Rattus norvegicus Fukutin related protein (Fkrp) [Q4KLJ4]

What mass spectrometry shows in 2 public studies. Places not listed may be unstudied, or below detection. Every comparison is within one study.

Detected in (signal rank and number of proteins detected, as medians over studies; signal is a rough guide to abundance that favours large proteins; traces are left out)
INS-1E cells — rank 5500 of 10000 (1 study)

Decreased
membrane-enriched fraction of rat L6 myoblast cell line differentiated into myotubes | 3 days of differentiation vs undifferentiated myoblasts | 1.4× (n=3)
membrane-enriched fraction of rat L6 myoblast cell line differentiated into myotubes | 7-day myotubes vs undifferentiated myoblasts | 1.8× (n=3)